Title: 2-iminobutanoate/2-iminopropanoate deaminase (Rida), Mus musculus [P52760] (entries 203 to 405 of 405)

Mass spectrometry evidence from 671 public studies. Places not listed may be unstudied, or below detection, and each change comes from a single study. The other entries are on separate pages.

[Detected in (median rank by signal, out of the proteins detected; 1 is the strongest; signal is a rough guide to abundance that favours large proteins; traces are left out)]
C2C12 cells	#2900 of 6100 (2 studies, 1300 to 4500)
spermatogonia	#2900 of 5900 (2 studies, 2700 to 3100)
J774A.1 cells	#2900 of 5900 (1 study)
lung neutrophils	#2400 of 4000 (2 studies, 2200 to 2500)
T cells	#3100 of 6800 (2 studies, 2700 to 3500)
testis	#3200 of 7200 (5 studies, 1100 to 4900)
muscle-tendon junction	#2200 of 3400 (1 study)
bone marrow-derived macrophages	#3000 of 6300 (5 studies, 2700 to 3900)
gastric epithelial cells	#2500 of 4400 (1 study)
RAW264.7 cells	#2900 of 5700 (2 studies, 2800 to 3000)
T-cell blasts	#2500 of 4100 (1 study)
E0771 cells	#3000 of 6000 (1 study)
CD8+ T cells	#3300 of 6900 (8 studies, middle half 2100 to 3800)
preosteoclasts	#2900 of 5600 (1 study)
heart left ventricle	#2600 of 4200 (1 study)
embryo head	#3400 of 7400 (1 study)
posterior presomitic mesoderm	#3400 of 7400 (1 study)
right atrium	#3000 of 5500 (1 study)
cortical GFP-negative cells	#2500 of 3900 (2 studies, 1900 to 3200)
colon epithelial cells	#3100 of 5800 (4 studies, 3000 to 5000)
right ventricle	#2800 of 4900 (3 studies, 2000 to 3100)
GT1-7 cells	#2500 of 3700 (1 study)
head	#3100 of 5800 (1 study)
KPK cells	#2500 of 3700 (1 study)
skin fibroblasts	#3000 of 5400 (1 study)
somites	#3600 of 7500 (1 study)
spermatocytes	#3500 of 7000 (1 study)
naive CD8+ T cells	#3000 of 4700 (2 studies, 2900 to 3100)
Hoxb8-derived neutrophils	#2700 of 3900 (1 study)
MEF cells	#3100 of 5100 (1 study)
LM3 cells	#3300 of 5800 (1 study)
blood progenitor cells	#4000 of 8300 (1 study)
cardiomyocytes	#3400 of 5800 (2 studies, 3000 to 3800)
Neuro-2a cells	#3900 of 7200 (2 studies, 3600 to 4200)
cultured hippocampal neurons	#3100 of 4400 (1 study)
ML-1 cells	#4000 of 7100 (1 study)
immortalized macrophages	#3400 of 4900 (1 study)
MH22a cells	#3800 of 6300 (1 study)
left atrium	#3600 of 5500 (1 study)
N9 microglia	#3900 of 6300 (1 study)
round spermatids	#4200 of 7000 (1 study)
primary neurons	#4800 of 9200 (1 study)
NIH-3T3 cells	#3800 of 5700 (5 studies, 2600 to 4500)
bone marrow inflammatory monocytes	#4200 of 6700 (1 study)
cytotoxic T cells	#4200 of 6800 (3 studies, 4100 to 4500)
primary myoblasts	#4000 of 6000 (1 study)

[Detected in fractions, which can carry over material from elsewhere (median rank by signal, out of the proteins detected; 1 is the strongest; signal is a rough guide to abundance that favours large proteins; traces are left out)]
liver, cytoplasm	#28 of 6600 (1 study)
liver, membranes	#52 of 3500 (1 study)
primary hepatocytes, culture medium	#75 of 2900 (1 study)
brain and spinal cord, myelin	#110 of 4400 (1 study)
liver, post-nuclear supernatant	#180 of 3800 (1 study)
hepatocytes, culture medium	#110 of 1400 (1 study)
kidney, mitochondria	#120 of 1100 (2 studies, 110 to 140)
kidney, ribosomes	#76 of 310 (1 study)
kidney tubular epithelial cells, mitochondria	#180 of 1400 (1 study)
liver, extracellular matrix	#280 of 2800 (1 study)
liver, mitochondria	#230 of 1500 (8 studies, middle half 150 to 310)
astrocytes, culture medium	#340 of 3400 (1 study)
striatum, synaptic membranes	#290 of 2400 (1 study)
hippocampus, cytosol	#540 of 7800 (1 study)
kidney, extracted fraction	#320 of 2300 (1 study)
kidney, nuclear extract	#570 of 7200 (1 study)
hippocampus, soluble fraction	#290 of 1500 (1 study)
cortical cultures, culture medium	#420 of 2500 (1 study)
hippocampus, synaptosomes	#580 of 4800 (5 studies, 340 to 1300)
cerebral cortex, cytosol	#770 of 8200 (1 study)
brain microvessels, microvascular fragments	#860 of 9100 (1 study)
cortical cultures, culture medium (Mus musculus with Human alphaherpesvirus 1)	#470 of 2600 (1 study)
retina outer nuclear layer, outer nuclear layer	#530 of 3200 (1 study)
liver, nuclear extract	#780 of 6500 (1 study)
brain, membranes	#470 of 2300 (2 studies, 260 to 690)
gonadal white adipocytes, culture medium	#880 of 6900 (1 study)
primary hepatocytes, insoluble fraction	#520 of 2200 (1 study)
cancer-associated fibroblasts, culture medium	#670 of 3400 (1 study)
hippocampus, P2 membrane fraction	#620 of 2900 (1 study)
inferior colliculus, synaptosome-enriched P2 fraction	#810 of 4700 (1 study)
brain, extracellular vesicles	#650 of 2900 (2 studies, 580 to 730)
brain, mitochondria	#630 of 2700 (2 studies, 630 to 640)
retina photoreceptor segments, photoreceptor segments	#680 of 3000 (1 study)
brain, synaptoneurosomes	#840 of 4300 (1 study)
mesothelial cells, cytosol	#850 of 4200 (1 study)
bone marrow, cytoplasm	#1200 of 8000 (1 study)
brown adipocytes, mitochondria	#780 of 3200 (1 study)
liver, nucleus	#740 of 2800 (1 study)
spinal cord, insoluble fraction	#900 of 3800 (1 study)
small intestinal epithelial cells, cytosol	#1000 of 4900 (1 study)
cerebral cortex, synaptosomes	#1200 of 6400 (2 studies, 1100 to 1300)
striatum, synaptosomes	#1500 of 7800 (1 study)
bone marrow neutrophils, neutrophil extracellular traps	#1200 of 4600 (1 study)
cerebral cortex, synaptoneurosomes	#2400 of 8600 (1 study)

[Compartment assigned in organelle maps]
cytoplasm	liver

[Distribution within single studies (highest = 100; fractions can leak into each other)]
liver mitochondria 100, kidney mitochondria 91, brown adipose tissue mitochondria 3, heart mitochondria 1
liver 100, kidney 78, skeletal muscle 41, cerebellum 34, down to telencephalon 27
kidney 100, liver 96, brain 14
kidney 100, lung 7, spleen 1, thymus 1
4-cell embryo 100, MII oocytes 97, late 2-cell embryo 93, late 1-cell embryo 86, down to blastocyst 43
microglia 100, cultured microglia 23, BV-2 cells 20
cerebellum 100, hippocampus 54, cerebral cortex 39
liver 100, kidney 95, brain 15
liver 100, kidney 65, brain 17, skeletal muscle 6, down to large intestine 2
dorsal spinal cord 100, sciatic nerve 37, dorsal root ganglion 13, paw skin 5
fractions of neural stem cells: cytosol 100, whole 54, nucleus 10
fractions of 4T1 cells: motile vesicles 100, blebbisomes 13, 2800 g pellet 12, large extracellular vesicles 11, down to small extracellular vesicles 5

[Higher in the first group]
trametinib plus nintedanib (3 days) vs untreated — secreted proteins in concentrated culture supernatant of mouse 9091 pancreatic cancer cells — 2.9x (n=3)
trametinib plus nintedanib (7 days) vs untreated — secreted proteins in concentrated culture supernatant of mouse 9091 pancreatic cancer cells — 2.9x (n=3)
TLR9 ligand added vs none, in wild-type B cells stimulated with anti-IgM and anti-CD40 — splenic CD23+ B cells from mice, purified and stimulated in vitro — 1.4x (n=4)
TLR9 ligand added vs none, in Rock1 knockout B cells stimulated with anti-IgM and anti-CD40 — splenic CD23+ B cells from mice, purified and stimulated in vitro — 1.3x (n=4)
Candida albicans infection vs naive, in wild-type mice — blood plasma of C57BL/6J wild-type mice — 16x (n=6)
yeast infection (72 h) vs naive, in wild-type mice — blood plasma of 8-week-old C57BL/6J wild-type mice — 16x (n=6)
4 weeks vs 1 week of age — brain of C57BL/6J mice — 5.1x (n=9)
3 months vs 1 month old, wild type — crude synaptic vesicle fraction from brains of mice — 1.8x (n=3)
10 months vs 1 month old, wild type — crude synaptic vesicle fraction from brains of mice — 1.9x (n=3)
PD184352 (2 uM) vs no inhibitor, both GP33-stimulated for 24 h — CD8 T cells sorted from lymph nodes of P14 TCR-transgenic mice after in vitro peptide stimulation — 1.6x (n=3)
Tmed10 knockout vs non-targeting control sgRNA — anti-CD3-activated CD8 T cells from spleens of OT-I/Cas9 mice, expanded in culture — 1.8x (n=6)
pexidartinib (PLX3397) microglia depletion vs untreated control — cerebrospinal fluid of 3-month-old C57BL/6J mice — 1.6x (n=9)
Beng50 vs untreated, wild-type cells — cultured mouse cells with wild-type ZNG1 — 1.6x (n=4)
Usp30 knockout vs wild type, IL-2 maintained — in vitro activated cytotoxic T lymphocytes from mouse, maintained in IL-2 — 2.1x (n=4)
72 h of epiblast-like cell induction vs untreated — mouse embryonic stem cells (E14TG2a) differentiated towards epiblast-like cells — 2x (n=4)
serum/LIF steady state vs 2iL ground state — mouse E14Tg2a embryonic stem cells — 2x (n=3)
2iL to serum/LIF for 7 days vs 2iL — mouse E14Tg2a embryonic stem cells — 1.9x (n=3)
48 h vs 0 h — mouse embryonic stem cell-derived gastruloids — 1.6x (n=3)
72 h vs 0 h — mouse embryonic stem cell-derived gastruloids — 1.5x (n=3)
96 h vs 0 h — mouse embryonic stem cell-derived gastruloids — 1.6x (n=3)
Ssbp1 knockout vs control — ultrapure mitochondria isolated from hearts of 17-week-old mice — 1.5x (n=5)
Tg-SwDI vs wild type, both placebo treated — hippocampus of female mice — 2x (n=4)
day 4 neutrophils vs day 0 progenitors, control cells — neutrophils differentiated from mouse Hoxb8 cells for 4 days vs mouse Hoxb8 cell-derived progenitors, before differentiation — 3.1x (n=3)
differentiated enterocyte-like state (Wnt inhibition with IWP-2) vs crypt-like state (Wnt stimulation with CHIR99021) — mini-gut organoids grown from mouse Lgr5+ intestinal stem cells in Matrigel — 1.7x (n=3)
differentiated (Wnt inhibition, IWP-2) vs crypt-like (Wnt stimulation, CHIR99021) — mini-gut organoids grown in Matrigel from mouse Lgr5+ intestinal stem cells — 1.7x (n=3)
4 weeks vs 1 week of age — kidney of C57BL/6J mice — 3.5x (n=10)
4 weeks vs 1 week of age — liver of C57BL/6J mice — 2.1x (n=10)
450 mOsm/l medium vs 350 mOsm/l control, both at 37 °C — quiescent primary lung fibroblasts from mice, grown to confluence in culture — 1.4x (n=2)
IgE and IL-33 vs untreated — cultured primary mouse mast cells — 1.5x (n=4)
IgE, IL-4 and IL-33 vs untreated — cultured primary mouse mast cells — 1.5x (n=4)
14-week-old vs 4-week-old females — sciatic nerve of C57BL/6J mice — 2x (n=3)
early diplotene vs late pachytene spermatocytes — sorted male germ cells from mouse testis — 1.5x (n=3)
cold (5 °C) vs thermoneutral (30 °C), 3 weeks — subcutaneous white adipose tissue of male C57BL/6J mice — 1.5x (n=5)

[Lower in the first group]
LPS + IL-4 stimulation vs naive — primary B cells from mouse lymph nodes, activated in culture — 2.1x (n=3)
activated vs naive — primary B cells from mouse lymph nodes — 2.1x (n=3)
LPS and IL-4 (24 h) vs naive — CD19+ B cells sorted from lymph nodes of adult C57BL/6 mice — 1.7x (n=3)
anti-CD40 + IL-4 (40 h) vs naive — B cells purified from lymph nodes of adult C57BL/6 mice — 2.1x (n=3)
anti-IgM + anti-CD40 + IL-4 (40 h) vs naive — B cells purified from lymph nodes of adult C57BL/6 mice — 1.6x (n=3)
blastocyst vs full-grown oocyte — blastocysts from C57BL/6J female x PWK/PhJ male mice, cultured in vitro from 8-cell embryos vs full-grown oocytes of C57BL/6J female mice — 1.9x (n=2)
high-fat diet vs normal chow diet — interscapular brown adipose tissue of mice — 1.3x (n=4)
CD3/CD28 activation for 24 h vs non-stimulated, empty vector — primary CD4+ T cells from mice transduced with an empty vector — 2.1x (n=4)
CD3/CD28 activation for 48 h vs non-stimulated, empty vector — primary CD4+ T cells from mice transduced with an empty vector — 2.9x (n=4)
neonatal vs normal-hearing adult — cochleae of male BALB/c mice vs cochleae of adult male BALB/c mice — 4x (n=3)
DSS colitis vs untreated — FFPE colon tissue of mice — 2x (n=3)
wild-type C. rodentium-attached cells (6 dpi) vs uninfected — EpCAM+ colonic epithelial cells sorted from distal colon of C57BL/6 mice — 2.1x (n=3)
CRM12 C. rodentium-attached cells (6 dpi) vs uninfected — EpCAM+ colonic epithelial cells sorted from distal colon of C57BL/6 mice — 1.8x (n=3)
2i + LIF medium vs serum + LIF medium — 46C mouse embryonic stem cells — 1.7x (n=2)
8 weeks high-fat diet vs 8 weeks regular chow — epididymal visceral white adipose tissue of mice — 4.2x (n=5)
4 weeks high-fat diet then 4 weeks chow vs 8 weeks regular chow — epididymal visceral white adipose tissue of mice — 2x (n=5)
COX10 knockout vs wild type — gastrocnemius muscle of adult male mice — 2.2x (n=3)
Nrf2 knockout vs wild type — hippocampus of mice — 1.8x (n=6)
transfected Kdo2-lipid A (1 ng/mL, 24 h) vs untreated — immortalized bone-marrow-derived macrophages from mice — 2.5x (n=3)
Pam3CSK4 priming then transfected Kdo2-lipid A vs untreated — immortalized bone-marrow-derived macrophages from mice — 2.9x (n=3)
LPS (24 h) vs untreated, in MARCKS knockout cells — immortalized mouse macrophages with CRISPR MARCKS knockout — 2.3x (n=3)
wild-type Citrobacter rodentium infection vs uninfected — intestinal epithelial cells isolated from the colon of mice — 2.6x (n=2)
unilateral ureteral obstruction vs sham operation — kidney of adult mice — 7.1x (n=5)
Pkd1nl/nl vs wild type — extracted fraction of kidneys from mice — 2.2x (n=4)
liver-specific Uox knockout vs control — kidney of mice with hepatocyte-specific Uox deletion and control mice — 1.6x (n=6)
late 1-cell embryos vs MII oocytes — late 1-cell embryos of B6D2F1 mice vs metaphase II oocytes of B6D2F1 mice — 2.2x (n=2)
Apc/Smad4 intestinal cancer cachexia vs wild-type littermates, females — liver of C57BL/6N-background mice — 1.9x (n=2)
Apc/Smad4 intestinal cancer cachexia vs wild-type littermates, males — liver of C57BL/6N-background mice — 1.8x (n=2)
SEKI melanoma xenograft cachexia vs tumour-free controls, females — liver of BALB/c nude mice — 1.6x (n=2)
SEKI melanoma xenograft cachexia vs tumour-free controls, males — liver of BALB/c nude mice — 1.3x (n=2)
CDAHFD vs regular chow — liver of mice — 1.9x (n=6)
MYC-driven hepatocellular carcinoma (MYC on) vs normal liver (MYC off) — liver of LAP-tTA/tetO-MYC mice — 21x (n=9)
advanced NASH (fibrotic) vs normal — liver of mice — 1.9x (n=8)
liver-specific Lonp1 knockout vs wild type — liver of mice — 3.1x (n=3)
low arginine vs normal arginine medium, both with DMSO — mouse MBEC4 brain microvascular endothelial cells — 1.6x (n=3)
cycloheximide vs control — mouse NIH/3T3 fibroblasts — 1.5x (n=4)
postnatal day 5 vs day 2 — oocytes isolated from mouse ovaries — 2.4x (n=6)
BB94 vs DMSO — conditioned medium of cultured pancreatic cancer cells derived from KPCP mouse tumors — 2.3x (n=3)
24 h 2D culture of primary hepatocytes vs whole liver — primary hepatocytes isolated from liver of adult male C57BL/6NTac mice and 2D-cultured vs liver of adult male C57BL/6NTac mice — 1.7x (n=8)
imiquimod with vehicle gel vs vehicle gel only — back skin of adult mice — 1.7x (n=6)

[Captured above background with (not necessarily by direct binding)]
Advillin-Cre TurboID vs Cre-negative control, both given biotin water — streptavidin pull-downs from L3-L5 dorsal root ganglia of adult mice fed biotin water — 5.3x (n=8)
CLOCK pull-down vs IgG control, ZT4 — chromatin immunoprecipitates from formaldehyde-crosslinked lung of C57BL/6N mice — quantified only in CLOCK ZT4 (n=3)

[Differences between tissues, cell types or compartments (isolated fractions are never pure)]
MoVes vs small EVs — extracellular vesicles from mouse 4T1 breast cancer cells — 21x higher (n=3)
MoVes vs large EVs — extracellular vesicles from mouse 4T1 breast cancer cells — 8x higher (n=3)
isolated brain endothelial cells vs full brain tissue — Mus musculus — 3.4x lower (n=4)
cerebellum vs hippocampus, males — Mus musculus synaptic membranes — 9.4x higher (n=4)
cTECs vs mTECs — Mus musculus — 1.6x higher (n=3)
dorsal spinal cord vs dorsal root ganglia — Mus musculus — 7.5x higher (n=6)
kidney vs brain — Mus musculus — 7.1x higher (n=2)
kidney vs brain — Mus musculus — 6.3x higher (n=2)
kidney vs liver, ZT7 — Mus musculus nuclear extract — 2.8x higher (n=3)
abscess vs cortex, 4 days post infection — Mus musculus — 3.2x lower (n=3)
abscess vs cortex, 10 days post infection — Mus musculus — 8.7x lower (n=2)
left atrium vs left ventricle — heart tissue of mice — 1.8x lower (n=3)
liver vs heart — Mus musculus mitochondria — 590x higher (n=5)
lobule layer 8 vs lobule layer 1 — hepatocytes sorted by CD73 and E-cadherin from mouse liver — 3.8x higher (n=5)
liver vs brain — Mus musculus — 6.9x higher (n=2)
liver vs brain — Mus musculus — 6.6x higher (n=2)
lung vs kidney — Mus musculus — 15x lower (n=3)
lung vs liver — Mus musculus membranes — 63x lower (n=3)
lung vs liver, ZT7 — Mus musculus nuclear extract — 5.3x lower (n=3)
lung vs liver, ZT10 — Mus musculus nuclear extract — 22x lower (n=3)
nucleus vs whole cell input — mouse neural stem cells — 5.4x lower (n=4)
nucleus vs cytosol — mouse neural stem cells — 9.9x lower (n=4)
exosomes vs parental cell lysate — Mus musculus T-cell blasts — 3.1x higher (n=3)

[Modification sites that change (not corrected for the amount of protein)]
Y21 phosphorylation (P52760): partial hepatectomy vs control — liver of mice — 1.6x lower (n=7)
Y21 phosphotyrosine (P52760): Fgfr2 lacking exon 18 vs full-length Fgfr2 — mouse NMuMG mammary epithelial cells stably expressing the indicated construct — 1.9x higher (n=3)